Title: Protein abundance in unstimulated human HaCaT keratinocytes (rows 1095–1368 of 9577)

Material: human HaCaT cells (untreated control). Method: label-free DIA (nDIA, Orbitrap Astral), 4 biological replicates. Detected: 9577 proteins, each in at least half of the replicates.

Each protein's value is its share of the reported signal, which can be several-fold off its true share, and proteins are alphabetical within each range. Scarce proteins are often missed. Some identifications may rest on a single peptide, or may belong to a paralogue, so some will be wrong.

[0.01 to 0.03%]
gene	protein_id
ACADM	P11310
ACOT13	Q9NPJ3
ACTL6A	O96019
ADIRF	Q15847
ADSL	P30566
AGPS	O00116
AKR1C1	Q04828
ALDH3A2	P51648
AP2M1	Q96CW1
AP3B1	O00203
ARF5	P84085
ASNS	P08243
ATG3	Q9NT62
ATL3	Q6DD88
ATP1B1	P05026
ATP6V0D1	P61421
ATP6V1B2	P21281
ATXN10	Q9UBB4
BAG3	O95817
BAG6	P46379
BAIAP2	Q9UQB8
BAX	Q07812
BCL2L13	Q9BXK5
BOLA2	Q9H3K6
BRIX1	Q8TDN6
BROX	Q5VW32
CAPN2	P17655
CARS1	P49589
CCAR2	Q8N163
CD151	P48509
CD47	Q08722
CDC5L	Q99459
CDH1	P12830
CDV3	Q9UKY7
CHCHD3	Q9NX63
CIAPIN1	Q6FI81
CIRBP	Q14011
CKMT1A	P12532
CLIC4	Q9Y696
CLINT1	Q14677
CLPX	O76031
CNP	P09543
COLGALT1	Q8NBJ5
COPG2	Q9UBF2
CPOX	P36551
CPT1A	P50416
CRKL	P46109
CSNK2B	P67870
CSTF2	P33240
CTBP2	P56545
CTSA	P10619
CTSC	P53634
CUL4A	Q13619
CUTA	O60888
CYB5R1	Q9UHQ9
DAP3	P51398
DARS2	Q6PI48
DDAH1	O94760
DDB2	Q92466
DDRGK1	Q96HY6
DDX42	Q86XP3
DENND2A	Q9ULE3
DHRS7	Q9Y394
DIAPH1	O60610
DNAJC8	O75937
DNM3	Q9UQ16
DNPEP	Q9ULA0
DPP3	Q9NY33
DR1	Q01658
DTYMK	P23919
ECH1	Q13011
EDC4	Q6P2E9
EIF2A	Q9BY44
EIF2AK2	P19525
EIF2B1	Q14232
ELAC2	Q9BQ52
EPHX1	P07099
F11R	Q9Y624
FAHD1	Q6P587
FAM120A	Q9NZB2
FAM124A	Q86V42
FAM98B	Q52LJ0
FLII	Q13045
GALNT2	Q10471
GCLC	P48506
GCN1	Q92616
GFM1	Q96RP9
GFUS	Q13630
GLRX5	Q86SX6
GLS	O94925
GMPR	P36959
GNAI2	P04899
GNAI3	P08754
GNAS	Q5JWF2
GNL3	Q9BVP2
GSN	P06396
GSTM5	P46439
GTPBP4	Q9BZE4
HCFC1	P51610
HEBP2	Q9Y5Z4
HIBCH	Q6NVY1
HINT1	P49773
HINT2	Q9BX68
HTATIP2	Q9BUP3
HUWE1	Q7Z6Z7
IARS2	Q9NSE4
IDH3A	P50213
IFITM3	Q01628
IGF2BP3	O00425
IL18	Q14116
IMMT	Q16891
ITGA3	P26006
ITGB4	P16144
KRT17	Q04695
KRT5	P13647
LARP1	Q6PKG0
LGALS3BP	Q08380
LMAN1	P49257
LRRC47	Q8N1G4
LSM2	Q9Y333
LSM6	P62312
MAPK1IP1L	Q8NDC0
MAPK8IP3	Q9UPT6
MBOAT7	Q96N66
MCM7	P33993
ME1	P48163
ME3	Q16798
MLEC	Q14165
MMP14	P50281
MPDU1	O75352
MRPL45	Q9BRJ2
MRPL47	Q9HD33
MRPL54	Q6P161
MRPS34	P82930
MRTO4	Q9UKD2
MTA2	O94776
MTAP	Q13126
MTDH	Q86UE4
MTPN	P58546
NAGK	Q9UJ70
NAPA	P54920
NCKAP1	Q9Y2A7
NCSTN	Q92542
NDRG3	Q9UGV2
NDUFAB1	O14561
NDUFB10	O96000
NDUFS2	O75306
NDUFS3	O75489
NHP2	Q9NX24
NIT2	Q9NQR4
NLN	Q9BYT8
NUP107	P57740
OCIAD1	Q9NX40
OCIAD2	Q56VL3
OGDH	Q02218
PAFAH1B3	Q15102
PAK2	Q13177
PCK2	Q16822
PCYT1B	Q9Y5K3
PDHB	P11177
PDLIM4	P50479
PEPD	P12955
PFDN5	Q99471
PIN4	Q9Y237
PITPNB	P48739
PKP1	Q13835
PMPCA	Q10713
PMPCB	O75439
PNN	Q9H307
PNPT1	Q8TCS8
POLDIP2	Q9Y2S7
PPM1G	O15355
PPP1CB	P62140
PPP1R7	Q15435
PQBP1	O60828
PRMT8	Q9NR22
PRPF40A	O75400
PRPSAP2	O60256
PRRC2C	Q9Y520
PSIP1	O75475
PSMD8	P48556
PSMG1	O95456
PTBP2	Q9UKA9
PTK7	Q13308
RAB21	Q9UL25
RAB35	Q15286
RAB5B	P61020
RABL6	Q3YEC7
RBM25	P49756
RECQL	P46063
RFC4	P35249
RHEB	Q15382
RMDN1	Q96DB5
RNPS1	Q15287
RPF2	Q9H7B2
RPL37A	P61513
RPS27L	Q71UM5
RRP12	Q5JTH9
RRS1	Q15050
RSU1	Q15404
SACM1L	Q9NTJ5
SAFB	Q15424
SCAMP3	O14828
SEC11A	P67812
SEC23A	Q15436
SEC31A	O94979
SERPINB8	P50452
SF1	Q15637
SF3B4	Q15427
SH3BGRL	O75368
SHMT1	P34896
SLC12A2	P55011
SLC27A4	Q6P1M0
SMC2	O95347
SMC4	Q9NTJ3
SNAP91	O60641
SNRPB2	P08579
SPTBN1	Q01082
SPTBN2	O15020
SRP54	P61011
SRP68	Q9UHB9
SRP72	O76094
SRRM1	Q8IYB3
SRSF10	O75494
SRSF9	Q13242
STAU1	O95793
STIM1	Q13586
SUMO1	P63165
SURF4	O15260
TAX1BP3	O14907
TBCB	Q99426
TDRD15	B5MCY1
TFAM	Q00059
TLN1	Q9Y490
TM9SF2	Q99805
TMA7B	A0A024R1R8
TMEM109	Q9BVC6
TMEM258	P61165
TMEM33	P57088
TMEM97	Q5BJF2
TMOD3	Q9NYL9
TMSB10	P63313
TMX2	Q9Y320
TMX3	Q96JJ7
TOMM22	Q9NS69
TOMM34	Q15785
TOMM70	O94826
TOP2B	Q02880
TRIP13	Q15645
TRIR	Q9BQ61
TSPAN13	O95857
TTC1	Q99614
TWF1	Q12792
TXNDC12	O95881
TXNRD1	Q16881
UBA2	Q9UBT2
UBAP2L	Q14157
UBQLN2	Q9UHD9
UBQLN4	Q9NRR5
UBXN1	Q04323
UFD1	Q92890
UFL1	O94874
UFM1	P61960
UNC45A	Q9H3U1
UPF1	Q92900
USO1	O60763
USP10	Q14694
VAT1	Q99536
VBP1	P61758
VIM	P08670
VPS29	Q9UBQ0
WBP11	Q9Y2W2
WDR43	Q15061
ZNF207	O43670